G2 (RIKEN cDNA D430041D05 gene like), Rattus norvegicus [F1LXC7]

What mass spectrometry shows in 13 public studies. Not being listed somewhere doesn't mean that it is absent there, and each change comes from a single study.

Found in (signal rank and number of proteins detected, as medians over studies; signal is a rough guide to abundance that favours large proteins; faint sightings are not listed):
  brain: rank 1400 of 6100 (2 studies, 1100 to 1800)
  frontal cortex: rank 1700 of 6700 (1 study)
  medial prefrontal cortex: rank 1700 of 4500 (1 study)
  neocortex: rank 1600 of 3300 (1 study)
  visual cortex: rank 1300 of 1900 (1 study)
  hippocampus: rank 2200 of 5600 (5 studies, 1900 to 3200)
  medial amygdala: rank 2300 of 4500 (1 study)
  cerebellum molecular layer: rank 2500 of 5100 (1 study)
  cerebral cortex: rank 2300 of 3900 (1 study)
  cerebellar white matter: rank 3300 of 4900 (1 study)

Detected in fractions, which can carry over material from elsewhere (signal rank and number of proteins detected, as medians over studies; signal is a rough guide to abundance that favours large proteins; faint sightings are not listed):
  frontal cortex, synaptosomes: rank 1100 of 6700 (1 study)